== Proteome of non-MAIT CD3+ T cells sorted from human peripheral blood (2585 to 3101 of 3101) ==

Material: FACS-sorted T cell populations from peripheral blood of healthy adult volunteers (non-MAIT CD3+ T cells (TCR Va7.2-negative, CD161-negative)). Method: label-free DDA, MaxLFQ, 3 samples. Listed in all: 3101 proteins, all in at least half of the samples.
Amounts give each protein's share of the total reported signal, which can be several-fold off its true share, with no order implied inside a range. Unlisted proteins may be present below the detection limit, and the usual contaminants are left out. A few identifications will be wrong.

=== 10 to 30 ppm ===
gene	protein
ABAT	4-aminobutyrate aminotransferase, mitochondrial
ABHD16A	Phosphatidylserine lipase ABHD16A
ABI3	ABI gene family member 3
ACYP1	Acylphosphatase-1
AKT1	RAC-alpha serine/threonine-protein kinase
ALDH3A2	Aldehyde dehydrogenase family 3 member A2
ANAPC7	Anaphase-promoting complex subunit 7
ARAF	Serine/threonine-protein kinase A-Raf
ARL3	ADP-ribosylation factor-like protein 3
ARMC10	Armadillo repeat-containing protein 10
ATOX1	Copper transport protein ATOX1
ATRX	Transcriptional regulator ATRX
ATXN3	Ataxin-3
BCR	Breakpoint cluster region protein
BIRC6	Dual E2 ubiquitin-conjugating enzyme/E3 ubiquitin-protein ligase BIRC6
BLOC1S1	Biogenesis of lysosome-related organelles complex 1 subunit 1
CC2D1A	Coiled-coil and C2 domain-containing protein 1A
CCDC47	PAT complex subunit CCDC47
CCM2	Cerebral cavernous malformations 2 protein
CD2BP2	CD2 antigen cytoplasmic tail-binding protein 2
CD74	HLA class II histocompatibility antigen gamma chain
CEBPZ	CCAAT/enhancer-binding protein zeta
CHKB	Choline/ethanolamine kinase
CLEC3B	Tetranectin
CNOT11	CCR4-NOT transcription complex subunit 11
COMT	Catechol O-methyltransferase
COPG2	Coatomer subunit gamma-2
CRTC3	CREB-regulated transcription coactivator 3
CTR9	RNA polymerase-associated protein CTR9 homolog
DAXX	Death domain-associated protein 6
DCTN3	Dynactin subunit 3
DDX19A	ATP-dependent RNA helicase DDX19A
DDX41	Probable ATP-dependent RNA helicase DDX41
DHRS4/DHRS4L1	Dehydrogenase/reductase SDR family member 4
DHX36	ATP-dependent DNA/RNA helicase DHX36
DMAC2L	ATP synthase subunit s, mitochondrial
DNAJA3	DnaJ homolog subfamily A member 3, mitochondrial
EFL1	Elongation factor-like GTPase 1
EIF2D	Eukaryotic translation initiation factor 2D
ERCC5	DNA excision repair protein ERCC-5
EVI2B	Protein EVI2B
EXOSC2	Exosome complex component RRP4
FCF1	rRNA-processing protein FCF1 homolog
FMR1	Fragile X messenger ribonucleoprotein 1
GID8	Glucose-induced degradation protein 8 homolog
GLMN	Glomulin
GMEB2	Glucocorticoid modulatory element-binding protein 2
GNPNAT1	Glucosamine 6-phosphate N-acetyltransferase
GOLGA2	Golgin subfamily A member 2
GPA33	Cell surface A33 antigen
GTF2F1	General transcription factor IIF subunit 1
HECA	Headcase protein homolog
HMG20A	High mobility group protein 20A
IDS	Iduronate 2-sulfatase
IFIT5	Interferon-induced protein with tetratricopeptide repeats 5
IGHG2	Immunoglobulin heavy constant gamma 2
INTS1	Integrator complex subunit 1
ITPR1	Inositol 1,4,5-trisphosphate-gated calcium channel ITPR1
ITPR3	Inositol 1,4,5-trisphosphate-gated calcium channel ITPR3
ITPRIP	Inositol 1,4,5-trisphosphate receptor-interacting protein
KLC1	Kinesin light chain 1
KYAT1	Kynurenine--oxoglutarate transaminase 1
LRWD1	Leucine-rich repeat and WD repeat-containing protein 1
LY75	Lymphocyte antigen 75
LY9	T-lymphocyte surface antigen Ly-9
MAN2B1	Lysosomal alpha-mannosidase
MAN2C1	Alpha-mannosidase 2C1
MAPKAPK2	MAP kinase-activated protein kinase 2
MAST3	Microtubule-associated serine/threonine-protein kinase 3
MESD	LRP chaperone MESD
METTL13	eEF1A lysine and N-terminal methyltransferase
MIA3	Transport and Golgi organization protein 1 homolog
MORC3	MORC family CW-type zinc finger protein 3
MPDU1	Mannose-P-dolichol utilization defect 1 protein
MPHOSPH8	M-phase phosphoprotein 8
MRI1	Methylthioribose-1-phosphate isomerase
MRPL23	Large ribosomal subunit protein uL23m
MRPL38	Large ribosomal subunit protein mL38
MRPL41	Large ribosomal subunit protein mL41
MRPL44	Large ribosomal subunit protein mL44
MRPL45	Large ribosomal subunit protein mL45
MRPL50	Large ribosomal subunit protein mL50
MSH3	DNA mismatch repair protein Msh3
MSH6	DNA mismatch repair protein Msh6
MTOR	Serine/threonine-protein kinase mTOR
MTX1	Metaxin-1
MTX2	Metaxin-2
NAGA	Alpha-N-acetylgalactosaminidase
NGDN	Neuroguidin
NHEJ1	Non-homologous end-joining factor 1
NOC2L	Nucleolar complex protein 2 homolog
NOL9	Polynucleotide 5'-hydroxyl-kinase NOL9
NOP16	Nucleolar protein 16
NPM3	Nucleoplasmin-3
NQO2	Ribosyldihydronicotinamide dehydrogenase [quinone]
NR3C1	Glucocorticoid receptor
NUDT3	Diphosphoinositol polyphosphate phosphohydrolase 1
NUP188	Nucleoporin NUP188
OVCA2	Esterase OVCA2
OXR1	Oxidation resistance protein 1
OXSM	3-oxoacyl-[acyl-carrier-protein] synthase, mitochondrial
PARVG	Gamma-parvin
PCCA	Propionyl-CoA carboxylase alpha chain, mitochondrial
PCID2	PCI domain-containing protein 2
PCNT	Pericentrin
PCYOX1L	Prenylcysteine oxidase 1-like
PDXP	Chronophin
PEA15	Astrocytic phosphoprotein PEA-15
PFDN4	Prefoldin subunit 4
PFN2	Profilin-2
PHAX	Phosphorylated adapter RNA export protein
PIP4P1	Type 1 phosphatidylinositol 4,5-bisphosphate 4-phosphatase
POLDIP2	Polymerase delta-interacting protein 2
POU2F1/POU2F3	POU domain, class 2, transcription factor 1
PPAN	Suppressor of SWI4 1 homolog
PPP1R14B	Protein phosphatase 1 regulatory subunit 14B
PPP2R5E	Serine/threonine-protein phosphatase 2A 56 kDa regulatory subunit epsilon isoform
PPP3R1	Calcineurin subunit B type 1
PREX1	Phosphatidylinositol 3,4,5-trisphosphate-dependent Rac exchanger 1 protein
PTGR3	Prostaglandin reductase 3
PTPRA	Receptor-type tyrosine-protein phosphatase alpha
PUDP	Pseudouridine-5'-phosphatase
RAB29	Ras-related protein Rab-7L1
RABGAP1L	Rab GTPase-activating protein 1-like
RAPGEF1	Rap guanine nucleotide exchange factor 1
RBM12B	RNA-binding protein 12B
RBM26	RNA-binding protein 26
RDH13	Retinol dehydrogenase 13
RETREG3	Reticulophagy regulator 3
RFC1	Replication factor C subunit 1
RFC2	Replication factor C subunit 2
RFC3	Replication factor C subunit 3
RING1	E3 ubiquitin-protein ligase RING1
RIOX2	Ribosomal oxygenase 2
RNASEH2B	Ribonuclease H2 subunit B
RPL7L1	Ribosomal protein uL30-like
RPS27L	Ribosomal protein eS27-like
RPS6KB1	Ribosomal protein S6 kinase beta-1
RRAS2	Ras-related protein R-Ras2
RRP8	Ribosomal RNA-processing protein 8
RTF1	RNA polymerase-associated protein RTF1 homolog
SAP130	Histone deacetylase complex subunit SAP130
SCAF8	SR-related and CTD-associated factor 8
SGTB	Small glutamine-rich tetratricopeptide repeat-containing protein beta
SH2D2A	SH2 domain-containing protein 2A
SLAMF6	SLAM family member 6
SLC25A22	Mitochondrial glutamate carrier 1
SMAD4	Mothers against decapentaplegic homolog 4
SMS	Spermine synthase
SNAP29	Synaptosomal-associated protein 29
SORL1	Sortilin-related receptor
SP2	Transcription factor Sp2
STAT2	Signal transducer and activator of transcription 2
STRN4	Striatin-4
SURF1	Surfeit locus protein 1
TAF4	Transcription initiation factor TFIID subunit 4
THAP11	THAP domain-containing protein 11
TIGAR	Fructose-2,6-bisphosphatase TIGAR
TMEM256	Transmembrane protein 256
TRAPPC3	Trafficking protein particle complex subunit 3
TRIM65	E3 ubiquitin-protein ligase TRIM65
TSR1	Pre-rRNA-processing protein TSR1 homolog
UBE3A	Ubiquitin-protein ligase E3A
URI1	Unconventional prefoldin RPB5 interactor 1
USP48	Ubiquitin carboxyl-terminal hydrolase 48
UTP15	U3 small nucleolar RNA-associated protein 15 homolog
VIRMA	Protein virilizer homolog
VPS35L	VPS35 endosomal protein-sorting factor-like
VPS4A	Vacuolar protein sorting-associated protein 4A
VRK3	Serine/threonine-protein kinase VRK3
WASHC4	WASH complex subunit 4
XPO5	Exportin-5
ZFP91	E3 ubiquitin-protein ligase ZFP91
ZRANB2	Zinc finger Ran-binding domain-containing protein 2
ZW10	Centromere/kinetochore protein zw10 homolog

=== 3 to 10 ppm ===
symbol	protein
AAAS	Aladin
AATF	Protein AATF
ABCB7	Iron-sulfur clusters transporter ABCB7, mitochondrial
ABHD17A	Alpha/beta hydrolase domain-containing protein 17A
ABR	Active breakpoint cluster region-related protein
ADO	2-aminoethanethiol dioxygenase
AFG2A	ATPase family gene 2 protein homolog A
AGO3	Protein argonaute-3
AGPS	Alkyldihydroxyacetonephosphate synthase, peroxisomal
AKAP11	A-kinase anchor protein 11
AKAP8L	A-kinase anchor protein 8-like
ANAPC1	Anaphase-promoting complex subunit 1
AP3S1	AP-3 complex subunit sigma-1
APBB1	Amyloid beta precursor protein binding family B member 1
APOA1	Apolipoprotein A-I
APOL2	Apolipoprotein L2
APOO	MICOS complex subunit MIC26
ARFGAP1	ADP-ribosylation factor GTPase-activating protein 1
ARHGAP27	Rho GTPase-activating protein 27
ARPC1A	Actin-related protein 2/3 complex subunit 1A
B3GLCT	Beta-1,3-glucosyltransferase
BAG2	BAG family molecular chaperone regulator 2
BCAS3	BCAS3 microtubule associated cell migration factor
BCS1L	Mitochondrial chaperone BCS1
BICD2	Protein bicaudal D homolog 2
BLOC1S2	Biogenesis of lysosome-related organelles complex 1 subunit 2
BORCS6	BLOC-1-related complex subunit 6
BUD23	18S rRNA (guanine-N(7))-methyltransferase
BUD31	Protein BUD31 homolog
BZW2	eIF5-mimic protein 1
C2CD5	C2 domain-containing protein 5
C8orf82	UPF0598 protein C8orf82
C9	Complement component C9
CAMK1D	Calcium/calmodulin-dependent protein kinase type 1D
CARS2	Probable cysteine--tRNA ligase, mitochondrial
CBLB	E3 ubiquitin-protein ligase CBL-B
CC2D1B	Coiled-coil and C2 domain-containing protein 1B
CCDC6	Coiled-coil domain-containing protein 6
CCDC90B	Coiled-coil domain-containing protein 90B, mitochondrial
CCZ1/CCZ1B	Vacuolar fusion protein CCZ1 homolog
CD226	CD226 antigen
CD28	T-cell-specific surface glycoprotein CD28
CD59	CD59 glycoprotein
CD84	SLAM family member 5
CDK6	Cyclin-dependent kinase 6
CDK9	Cyclin-dependent kinase 9
CHD3	Chromodomain-helicase-DNA-binding protein 3
CHID1	Chitinase domain-containing protein 1
CHMP2B	Charged multivesicular body protein 2b
CHUK	Inhibitor of nuclear factor kappa-B kinase subunit alpha
CKAP4	Cytoskeleton-associated protein 4
CLASP2	CLIP-associating protein 2
CLIC3	Chloride intracellular channel protein 3
CNOT3	CCR4-NOT transcription complex subunit 3
CNOT6L/CNOT6	CCR4-NOT transcription complex subunit 6-like
CNST	Consortin
COL6A1	Collagen alpha-1(VI) chain
COMMD1	COMM domain-containing protein 1
COMMD8	COMM domain-containing protein 8
COQ9	Ubiquinone biosynthesis protein COQ9, mitochondrial
CST7	Cystatin-F
CTDP1	RNA polymerase II subunit A C-terminal domain phosphatase
CWC27	Spliceosome-associated protein CWC27 homolog
DAP3	Small ribosomal subunit protein mS29
DCAF8	DDB1- and CUL4-associated factor 8
DDB2	DNA damage-binding protein 2
DDX31	ATP-dependent DNA helicase DDX31
DDX55	ATP-dependent RNA helicase DDX55
DDX56	Probable ATP-dependent RNA helicase DDX56
DENND4B	DENN domain-containing protein 4B
DFFB	DNA fragmentation factor subunit beta
DHODH	Dihydroorotate dehydrogenase (quinone), mitochondrial
DHX16	Pre-mRNA-splicing factor ATP-dependent RNA helicase DHX16
DNAJC17	DnaJ homolog subfamily C member 17
DNM3	Dynamin-3
DNTTIP1	Deoxynucleotidyltransferase terminal-interacting protein 1
DSTN	Destrin
DTNBP1	Dysbindin
DYRK1A	Dual specificity tyrosine-phosphorylation-regulated kinase 1A
EDC3	Enhancer of mRNA-decapping protein 3
EEIG1	Early estrogen-induced gene 1 protein
EIF4E3	Eukaryotic translation initiation factor 4E type 3
ELP2	Elongator complex protein 2
ENDOG	Endonuclease G, mitochondrial
EOMES	Eomesodermin homolog
ETFDH	Electron transfer flavoprotein-ubiquinone oxidoreductase, mitochondrial
ETS1	Protein C-ets-1
EXOC1	Exocyst complex component 1
EXOC4	Exocyst complex component 4
EXOC8	Exocyst complex component 8
EXOSC5	Exosome complex component RRP46
F8A1	40-kDa huntingtin-associated protein
FAHD2A/FAHD2B	Oxaloacetate tautomerase FAHD2A, mitochondrial
FAM120B	Constitutive coactivator of peroxisome proliferator-activated receptor gamma
FAM98A	Protein FAM98A
FHOD1	FH1/FH2 domain-containing protein 1
FIBP	Acidic fibroblast growth factor intracellular-binding protein
GAMT	Guanidinoacetate N-methyltransferase
GIGYF2	GRB10-interacting GYF protein 2
GOSR2	Golgi SNAP receptor complex member 2
GSTZ1	Maleylacetoacetate isomerase
GTF2E1	General transcription factor IIE subunit 1
GTF3C4	General transcription factor 3C polypeptide 4
GTPBP3	5-taurinomethyluridine-[tRNA] synthase subunit GTPB3, mitochondrial
GYPC	Glycophorin-C
H1-1	Histone H1.1
HEBP1	Heme-binding protein 1
HIRIP3	HIRA-interacting protein 3
HMBS	Porphobilinogen deaminase
HSPBP1	Hsp70-binding protein 1
IDE	Insulin-degrading enzyme
IL4I1	L-amino-acid oxidase
INPP5K	Inositol polyphosphate 5-phosphatase K
INTS11	Integrator complex subunit 11
INTS14	Integrator complex subunit 14
INTS7	Integrator complex subunit 7
IRAK4	Interleukin-1 receptor-associated kinase 4
IRF2	Interferon regulatory factor 2
ITCH	E3 ubiquitin-protein ligase Itchy homolog
ITGA4	Integrin alpha-4
ITK	Tyrosine-protein kinase ITK/TSK
KCMF1	E3 ubiquitin-protein ligase KCMF1
KIAA1143	Uncharacterized protein KIAA1143
KLF13	Krueppel-like factor 13
KMT2A	Histone-lysine N-methyltransferase 2A
LARS2	Leucine--tRNA ligase, mitochondrial
LEMD3	Inner nuclear membrane protein Man1
LIX1L	LIX1-like protein
LMF2	Lipase maturation factor 2
LPP	Lipoma-preferred partner
LRCH3	DISP complex protein LRCH3
LTN1	E3 ubiquitin-protein ligase listerin
LYRM4	LYR motif-containing protein 4
MAK16	Protein MAK16 homolog
MALT1	Mucosa-associated lymphoid tissue lymphoma translocation protein 1
MBOAT7	Membrane-bound acylglycerophosphatidylinositol O-acyltransferase MBOAT7
MBP	Myelin basic protein
MDP1	Magnesium-dependent phosphatase 1
MED1	Mediator of RNA polymerase II transcription subunit 1
MEPCE	7SK snRNA methylphosphate capping enzyme
METTL1	tRNA (guanine-N(7)-)-methyltransferase
MIER1	Mesoderm induction early response protein 1
MKRN2	E3 ubiquitin-protein ligase makorin-2
MLLT6	Protein AF-17
MOB2	MOB kinase activator 2
MON2	Protein MON2 homolog
MORF4L1	Mortality factor 4-like protein 1
MPST	3-mercaptopyruvate sulfurtransferase
MROH1	Maestro heat-like repeat-containing protein family member 1
MRPL14	Large ribosomal subunit protein uL14m
MRPL47	Large ribosomal subunit protein uL29m
MRPS18B	Small ribosomal subunit protein mS40
MRPS2	Small ribosomal subunit protein uS2m
MRPS27	Small ribosomal subunit protein mS27
MRPS34	Small ribosomal subunit protein mS34
MRPS35	Small ribosomal subunit protein mS35
MRPS9	Small ribosomal subunit protein uS9m
MSL1	Male-specific lethal 1 homolog
MT-ND4	NADH-ubiquinone oxidoreductase chain 4
MZT2A/MZT2B	Mitotic-spindle organizing protein 2A
NAA16	N-alpha-acetyltransferase 16, NatA auxiliary subunit
NAA25	N-alpha-acetyltransferase 25, NatB auxiliary subunit
NACC1	Nucleus accumbens-associated protein 1
NAGLU	Alpha-N-acetylglucosaminidase
NBEAL2	Neurobeachin-like protein 2
NCBP2	Nuclear cap-binding protein subunit 2
NDUFAF4	NADH dehydrogenase [ubiquinone] 1 alpha subcomplex assembly factor 4
NDUFC2	NADH dehydrogenase [ubiquinone] 1 subunit C2
NFATC3	Nuclear factor of activated T-cells, cytoplasmic 3
NFKBIB	NF-kappa-B inhibitor beta
NFU1	NFU1 iron-sulfur cluster scaffold homolog, mitochondrial
NHLRC2	NHL repeat-containing protein 2
NIBAN2	Protein Niban 2
NISCH	Nischarin
NOL7	U3 small nucleolar RNA-associated protein NOL7
NOP10	H/ACA ribonucleoprotein complex subunit 3
NOP14	Nucleolar protein 14
NR2C2	Nuclear receptor subfamily 2 group C member 2
NSD3	Histone-lysine N-methyltransferase NSD3
NTMT1	N-terminal Xaa-Pro-Lys N-methyltransferase 1
NUB1	NEDD8 ultimate buster 1
NUBP1	Cytosolic Fe-S cluster assembly factor NUBP1
NUP37	Nucleoporin Nup37
ODF2	Outer dense fiber protein 2
ORC2	Origin recognition complex subunit 2
OTULIN	Ubiquitin thioesterase otulin
PAIP1	Polyadenylate-binding protein-interacting protein 1
PAIP2	Polyadenylate-binding protein-interacting protein 2
PAPSS1	Bifunctional 3'-phosphoadenosine 5'-phosphosulfate synthase 1
PCCB	Propionyl-CoA carboxylase beta chain, mitochondrial
PCF11	Pre-mRNA cleavage complex 2 protein Pcf11
PCYT2	Ethanolamine-phosphate cytidylyltransferase
PDCL3	Phosducin-like protein 3
PDE6D	Retinal rod rhodopsin-sensitive cGMP 3',5'-cyclic phosphodiesterase subunit delta
PDHX	Pyruvate dehydrogenase protein X component, mitochondrial
PDRG1	p53 and DNA damage-regulated protein 1
PEX19	Peroxisomal biogenesis factor 19
PHACTR4	Phosphatase and actin regulator 4
PHC3	Polyhomeotic-like protein 3
PHRF1	PHD and RING finger domain-containing protein 1
PIK3C3	Phosphatidylinositol 3-kinase catalytic subunit type 3
PIK3CG	Phosphatidylinositol 4,5-bisphosphate 3-kinase catalytic subunit gamma isoform
PIP4K2C	Phosphatidylinositol 5-phosphate 4-kinase type-2 gamma
PITPNM1	Membrane-associated phosphatidylinositol transfer protein 1
PNISR	Arginine/serine-rich protein PNISR
PNO1	RNA-binding protein PNO1
PNPLA6	Patatin-like phospholipase domain-containing protein 6
POFUT1	GDP-fucose protein O-fucosyltransferase 1
POGLUT3	Protein O-glucosyltransferase 3
POLE3	DNA polymerase epsilon subunit 3
POLR2G	DNA-directed RNA polymerase II subunit RPB7
POLR3A	DNA-directed RNA polymerase III subunit RPC1
PPIG	Peptidyl-prolyl cis-trans isomerase G
PPIL2	RING-type E3 ubiquitin-protein ligase PPIL2
PPIP5K2	Inositol hexakisphosphate and diphosphoinositol-pentakisphosphate kinase 2
PPP1R9B	Neurabin-2
PPP6R3	Serine/threonine-protein phosphatase 6 regulatory subunit 3
PPTC7	Protein phosphatase PTC7 homolog
PRCC	Proline-rich protein PRCC
PRKAB1	5'-AMP-activated protein kinase subunit beta-1
PRKAR1B	cAMP-dependent protein kinase type I-beta regulatory subunit
PRPF39	Pre-mRNA-processing factor 39
PSMG2	Proteasome assembly chaperone 2
PTMS	Parathymosin
PTRH2	Peptidyl-tRNA hydrolase 2, mitochondrial
PYGO2	Pygopus homolog 2
QKI	KH domain-containing RNA-binding protein QKI
RAD9A	Cell cycle checkpoint control protein RAD9A
RBCK1	RanBP-type and C3HC4-type zinc finger-containing protein 1
RBM19	Probable RNA-binding protein 19
RBM7	RNA-binding protein 7
RDH11	Retinol dehydrogenase 11
RGS3	Regulator of G-protein signaling 3
RMDN3	Regulator of microtubule dynamics protein 3
RNF113A	E3 ubiquitin-protein ligase RNF113A
RPAP1	RNA polymerase II-associated protein 1
RPS4Y1	Small ribosomal subunit protein eS4, Y isoform 1
RRP15	RRP15-like protein
RSBN1	Lysine-specific demethylase 9
RSF1	Remodeling and spacing factor 1
RSRC2	Arginine/serine-rich coiled-coil protein 2
RTF2	Replication termination factor 2
SAR1B	Small COPII coat GTPase SAR1B
SCAF1	Splicing factor, arginine/serine-rich 19
SCRN1	Secernin-1
SEC24D	Protein transport protein Sec24D
SELL	L-selectin
SEMA4D	Semaphorin-4D
SERPINA1	Alpha-1-antitrypsin
SETD1A	Histone-lysine N-methyltransferase SETD1A
SETD3	Actin-histidine N-methyltransferase
SFXN2	Sideroflexin-2
SHOC2	Leucine-rich repeat protein SHOC-2
SIRT2	NAD-dependent protein deacetylase sirtuin-2
SIRT3	NAD-dependent protein deacetylase sirtuin-3, mitochondrial
SLC25A46	Mitochondrial outer membrane protein SLC25A46
SMG9	Nonsense-mediated mRNA decay factor SMG9
SMN1	Survival motor neuron protein
SNX17	Sorting nexin-17
SORD	Sorbitol dehydrogenase
SPAST	Spastin
SPATA13	Spermatogenesis-associated protein 13
SPG7	Mitochondrial inner membrane m-AAA protease component paraplegin
SQSTM1	Sequestosome-1
SRA1	Steroid receptor RNA activator 1
STAU1	Double-stranded RNA-binding protein Staufen homolog 1
STRIP1	Striatin-interacting protein 1
STUB1	E3 ubiquitin-protein ligase CHIP
STX7	Syntaxin-7
SURF6	Surfeit locus protein 6
SVIL	Supervillin
SYF2	Pre-mRNA-splicing factor SYF2
TAB2	TGF-beta-activated kinase 1 and MAP3K7-binding protein 2
TACC1	Transforming acidic coiled-coil-containing protein 1
TAF9B	Transcription initiation factor TFIID subunit 9B
TANGO2	Transport and Golgi organization protein 2 homolog
TARS2	Threonine--tRNA ligase, mitochondrial
TBC1D13	TBC1 domain family member 13
TBL2	Transducin beta-like protein 2
TDP1	Tyrosyl-DNA phosphodiesterase 1
TF	Serotransferrin
THEM6	Protein THEM6
TM9SF4	Transmembrane 9 superfamily member 4
TMA16	Translation machinery-associated protein 16
TMEM214	Transmembrane protein 214
TMEM245	Transmembrane protein 245
TMEM63A	Mechanosensitive cation channel TMEM63A
TMPPE	Transmembrane protein with metallophosphoesterase domain
TMUB1	Transmembrane and ubiquitin-like domain-containing protein 1
TMX2	Thioredoxin-related transmembrane protein 2
TOE1	Target of EGR1 protein 1
TOMM34	Mitochondrial import receptor subunit TOM34
TOMM6	Mitochondrial import receptor subunit TOM6 homolog
TRABD	TraB domain-containing protein
TRAF1	TNF receptor-associated factor 1
TRAM1	Translocating chain-associated membrane protein 1
TRAPPC1	Trafficking protein particle complex subunit 1
TRAPPC6B	Trafficking protein particle complex subunit 6B
TRIAP1	TP53-regulated inhibitor of apoptosis 1
TRIM33	E3 ubiquitin-protein ligase TRIM33
TRIM38	E3 ubiquitin-protein ligase TRIM38
TRMT61A	tRNA (adenine(58)-N(1))-methyltransferase catalytic subunit TRMT61A
TSPAN14	Tetraspanin-14
TSR2	Pre-rRNA-processing protein TSR2 homolog
TTC27	Tetratricopeptide repeat protein 27
TTC38	Tetratricopeptide repeat protein 38
TTC39C	Tetratricopeptide repeat protein 39C
TUBGCP2	Gamma-tubulin complex component 2
TUBGCP3	Gamma-tubulin complex component 3
TWF1	Twinfilin-1
TXNDC9	Thioredoxin domain-containing protein 9
UBE2G1	Ubiquitin-conjugating enzyme E2 G1
UBE4B	Ubiquitin conjugation factor E4 B
UBXN7	UBX domain-containing protein 7
UIMC1	BRCA1-A complex subunit RAP80
USP16	Ubiquitin carboxyl-terminal hydrolase 16
VPS26C	Vacuolar protein sorting-associated protein 26C
VPS33B	Vacuolar protein sorting-associated protein 33B
VPS36	Vacuolar protein-sorting-associated protein 36
VPS50	Syndetin
VPS51	Vacuolar protein sorting-associated protein 51 homolog
VPS52	Vacuolar protein sorting-associated protein 52 homolog
VSIR	V-type immunoglobulin domain-containing suppressor of T-cell activation
WASH3P/WASH2P/WASHC1	Putative WAS protein family homolog 3
WDR3	WD repeat-containing protein 3
WDR74	WD repeat-containing protein 74
WDR75	WD repeat-containing protein 75
WDR89	WD repeat-containing protein 89
WIPI2	WD repeat domain phosphoinositide-interacting protein 2
WRNIP1	ATPase WRNIP1
XPO4	Exportin-4
XRN1	5'-3' exoribonuclease 1
ZNF276	Zinc finger protein 276
ZNF326	DBIRD complex subunit ZNF326

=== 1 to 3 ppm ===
gene	protein_name
DHX29	ATP-dependent RNA helicase DHX29
FCHSD1	F-BAR and double SH3 domains protein 1
MBLAC2	Acyl-coenzyme A thioesterase MBLAC2
PSMG1	Proteasome assembly chaperone 1
QRSL1	Glutamyl-tRNA(Gln) amidotransferase subunit A, mitochondrial
RPTOR	Regulatory-associated protein of mTOR
SAMD1	Sterile alpha motif domain-containing protein 1
THUMPD3	tRNA (guanine(6)-N(2))-methyltransferase THUMP3